Atp5d, ATP synthase subunit delta, mitochondrial in Mus musculus

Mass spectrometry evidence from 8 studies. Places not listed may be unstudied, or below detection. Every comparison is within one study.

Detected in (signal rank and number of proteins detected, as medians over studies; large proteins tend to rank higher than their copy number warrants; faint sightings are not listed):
Hepa 1-6 cells | no. 200 of 4500 (1 study)
muscle | no. 270 of 3500 (1 study)
AML12 cells | no. 600 of 4100 (1 study)
somites | no. 990 of 7500 (1 study)
anterior presomitic mesoderm | no. 1100 of 7500 (1 study)
posterior presomitic mesoderm | no. 1200 of 7400 (1 study)
prefrontal cortex | no. 2600 of 6200 (1 study)
MH22a cells | no. 2900 of 6300 (1 study)
NSC-34 cells | no. 3700 of 6300 (1 study)
cortical astrocytes | no. 4300 of 6500 (1 study)

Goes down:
liver of LAP-tTA/tetO-MYC mice; MYC-driven hepatocellular carcinoma (MYC on) vs normal liver (MYC off): 2.7x (n=9)
mouse MH22a hepatoma cells; tirapazamine-resistant subline (kept in 5 µM tirapazamine) vs parental line: 1.6x (n=3)